**got-2.2 Aspartate aminotransferase in Caenorhabditis elegans**

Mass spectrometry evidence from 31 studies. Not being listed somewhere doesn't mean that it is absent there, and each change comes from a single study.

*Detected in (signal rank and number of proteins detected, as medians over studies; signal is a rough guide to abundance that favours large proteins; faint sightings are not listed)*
- dauer larva	no. 45 of 3100 (1 study)
- larva	no. 160 of 3300 (1 study)
- whole worm	no. 110 of 1400 (1 study)
- whole organism	no. 220 of 4100 (6 studies, 160 to 290)
- whole body (Caenorhabditis elegans with Salmonella enterica)	no. 64 of 320 (1 study)
- L4 larva	no. 160 of 1700 (1 study)
- whole animal	no. 280 of 4700 (4 studies, 86 to 350)
- whole body	no. 180 of 1500 (8 studies, middle half 100 to 230)
- embryo	no. 250 of 1900 (1 study)
- adult worm	no. 270 of 2100 (1 study)
- young adult	no. 440 of 3000 (4 studies, 320 to 690)
- intestine	no. 510 of 2100 (1 study)
- gonad	no. 580 of 2500 (1 study)
- germline	no. 450 of 720 (1 study)

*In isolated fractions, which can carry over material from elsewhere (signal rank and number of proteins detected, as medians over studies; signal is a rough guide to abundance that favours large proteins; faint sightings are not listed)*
- whole-animal lysate, soluble fraction	no. 85 of 4000 (1 study)
- whole animal, insoluble fraction	no. 140 of 3900 (1 study)
- whole-animal lysate, insoluble fraction	no. 120 of 2700 (1 study)
- whole animal, polysomes	no. 510 of 2900 (1 study)

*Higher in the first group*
- added Hsp16.2 vs no added chaperone, in insoluble fraction of lysate from non-synchronized hsp-17 deletion Caenorhabditis elegans heated at 37 °C: 1.6× (n=4)
- added Sip1 vs no added chaperone, in insoluble fraction of lysate from non-synchronized hsp-17 deletion Caenorhabditis elegans heated at 37 °C: 1.6× (n=4)
- daf-2(e1370) vs wild type, both at day 15 of adulthood, in whole adult C. elegans worms: 1.7× (n=4)

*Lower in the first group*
- adult day 10 vs adult day 5, in single whole adult Caenorhabditis elegans worms: 2.1× (n=10)
- L3 larvae (exiting dauer) vs dauer larvae, in whole daf-2(e1370) mutant Caenorhabditis elegans larvae: 2.1× (n=3)
- day 6 vs day 0, wild type, in insoluble protein aggregates from Caenorhabditis elegans: 1.9× (n=3)
- day 15 vs day 1 of adulthood, wild type, in whole adult C. elegans worms: 3.5× (n=4)

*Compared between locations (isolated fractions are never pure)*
- gonad vs intestine, tissue pooled from five worms, in Caenorhabditis elegans: 2.2× lower (n=4)
- gonad vs intestine, in Caenorhabditis elegans: 3.8× lower (n=3)